Title: Mus musculus Csgalnact1 Chondroitin sulfate N-acetylgalactosaminyltransferase 1

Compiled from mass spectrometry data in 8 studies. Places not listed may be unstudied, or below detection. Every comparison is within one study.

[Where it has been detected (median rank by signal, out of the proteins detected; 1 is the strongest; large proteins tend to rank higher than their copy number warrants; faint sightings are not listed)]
• fibroblasts	#1700 of 7900 (1 study)
• lymph node fibroblastic reticular cells	#1900 of 2800 (1 study)
• bEnd.3 cells	#3300 of 5300 (2 studies, 3000 to 3600)
• calvarial osteoblasts	#3200 of 4800 (1 study)
• astrocytes	#4200 of 6100 (1 study)

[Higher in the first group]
• Compound 27 Elovl1 inhibitor (7 days) vs vehicle — membrane fraction of bone marrow cells from INR leukemic mice co-cultured with bone marrow endothelial cells — 1.8× (n=3)
• day 21 vs day 7 of osteogenic differentiation — matrix vesicles isolated from extracellular matrix of MC3T3-E1 mouse osteoblast cultures — 9.6× (n=3)